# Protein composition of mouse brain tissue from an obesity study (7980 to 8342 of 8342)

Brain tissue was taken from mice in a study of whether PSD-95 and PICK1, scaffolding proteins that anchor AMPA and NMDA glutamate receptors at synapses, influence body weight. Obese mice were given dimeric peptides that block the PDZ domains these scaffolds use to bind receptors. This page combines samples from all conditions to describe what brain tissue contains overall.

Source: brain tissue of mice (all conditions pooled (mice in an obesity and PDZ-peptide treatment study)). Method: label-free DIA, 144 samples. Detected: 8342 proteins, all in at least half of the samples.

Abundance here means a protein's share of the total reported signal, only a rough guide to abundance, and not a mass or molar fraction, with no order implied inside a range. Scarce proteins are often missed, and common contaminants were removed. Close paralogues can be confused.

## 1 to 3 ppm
Aasdhppt
Actr8
Adcy10
Alg14
Ankdd1a
Asb1
Asb3
Asic4
Atp13a4
Atp4a
B4galt6
Cacng7
Carns1
Cbln2
Cby1
Ccnl1
Cdc42bpg
Cdk13
Cdk4
Cdkal1
Cdkn2d
Chchd5
Clock
Cntn5
Cox11
Crtc3
Cyct
Cys1
Dgcr2
Dhx37
Dock6
Efcab14
Epb41l5
Exosc3
Fcrl2
Galnt14
Gbp3
Gm29609
Gpc3
Grtp1
Hat1
Hif1an
Hook2
Hs2st1
Icam1
Ift20
Ift80
Insyn1
Irs1
Kat5
Kcna5
Kcnj9
Kcnk1
Kctd5
Kdr
Klhdc7b
Klhdc8b
Klhl4
Lrrc41
Mapk7
Mdc1
Mettl1
Mex3d
Mgam
Mllt3
Mrpl42
Msh3
Myl12a
Myo5b
Myof
Myom1
Naalad2
Ncoa2
Ncoa6
Nfxl1
Nhs
Nsmce1
Nup42
Nwd1
Papln
Pawr
Paxip1
Pcnt
Pdrg1
Phf21a
Pld5
Plod1
Pnma2
Pold3
Ppm1d
Ppp1r17
Ptov1
Ptpn3
Rai1
Rapgef3
Rassf8
Rbmx2
Rcn3
Reck
Retsat
Rgl3
Rgn
Rhbdf1
Rpp38
Rrm1
Rrp7a
Scyl3
Sde2
Sh2b2
Shprh
Shroom1
Slc38a10
Slc38a9
Smc6
Spry3
Stard3
Suz12
Synpo2
Tacr1
Taf5l
Taf6
Tasp1
Tmem200c
Tomm7
Trim26
Trim67
Ttc17
Tunar
Tut4
Txndc16
Ubb/Ubc
Ugt1a6
Wdcp
Zfp871
Zfp91
Znf346
Znf385b

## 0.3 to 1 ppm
2310022A10Rik
Acvr2a
Adcy7
Adipor1
Ago4
Ambra1
Amotl1
Ankrd11
Ankrd52
Ascc1
B3galnt1
B3GNT2
Banp
BC035947
Bco2
Bnip2
C1ql1
C4bpa
Cactin
Camta2
Casp1
Cbr2
Ccdc150
Ccdc74a
Ccer2
Ccnt1
Cd109
Cdan1
Cenpe
Chd7
Chrnb2
Col14a1
Cpn1
Cramp1
Cry1
Csrnp3
Ctnnal1
Cyp4f15
Cyp4f16
Daxx
Dck
Dhx16
Dhx40
Dicer1
Dnajb9
Dnajc18
Dolk
Dpep1
Dync2i1
Dysf
Eeig2
Eif2d
Epc1
Exph5
Fam163b
Fam76b
Fbxw17
Fer1l6
Fgd3
Fgd5
Fignl1
Fiz1
Flt1
Flt3
Fmn1
Foxo1
Foxred2
Frmpd1
Ftsj1
Galnt9
Gas6
Gm28043
Gnat2
Gpr151
Grpel2
Gtf2h1
Gtf2ird2
Heatr5a
Hhipl2
Hpgds
Ift43
Ighv7-1
Izumo4
Kct2
Kdm5a
Kif13a
Kif7
Kifc3
Klf16
Klhdc8a
Kri1
Ldhc
Lmod1
Lrrc43
Lrrn2
Man1a1
Map3k3
Mcm7
Mcts2
Mcub
Mdm4
Med11
Med19
Metap1d
Mmrn2
Morc3
Mt2
Muc2
Mup7
Myd88
Myh13
Myo9b
Naa16
Nalcn
Neu4
Nfya
Nhej1
Nkapd1
Npr1
Or10j7
Pde5a
Pias1
Pik3r3
Plce1
Plekhh3
Pnma3
Pno1
Prdm2
Prom2
Prox1
Prx
Ptp4a3
Ptprc
Ptprk
Pttg1ip
Pwwp2a
Q9CQ90 – Uncharacterized protein C9orf85 homolog
Rab11fip4
Ralgds
Rbm12b2
Rbpms
Relt
Rfx1
Rfx5
Rfxap
Rora
Satb1
Saysd1
Scube2
Sec24d
Secisbp2
Sfmbt2
Siae
Sirt1
Ski
Slc16a11
Slc1a5
Slco1a4
Sowahb
Sp2
Sp3
Spata31
Srfbp1
Ssh1
Stk16
Taf1
Tcf7l2
Tcn2
Tctn2
Tex16
Tmco3
Tmem25
Tnrc6a
Top6bl
Trafd1
Trim27
Trim66
Trmt9b
Trpc3
Trpc4
Ttc14
Ttpa
Tusc1
Txnl4b
Ube2q2l
Ube2ql1
Ubr3
Unc5d
Usp48
Utp25
Vav2
Vwa5b2
Yju2
Zbtb18
Zcrb1
Znf280c
Znf280d
Znf318
Znf787

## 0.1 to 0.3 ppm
Arhgap45
Atp6v1c2
B4galnt3
Brat1
Carnmt1
Ccdc69
Cdyl2
Cerkl
Ces1b
Cmya5
Ddx49
Kat2b
Katnip
Mapkbp1
Npas2
Pde3a
Ppm1m
Rbm19
Scn5a
St3gal3
Sypl2
Znf423
Znf462

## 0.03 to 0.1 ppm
Cacna1s
H6pd
Rnf168

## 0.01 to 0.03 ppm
Vmn2r56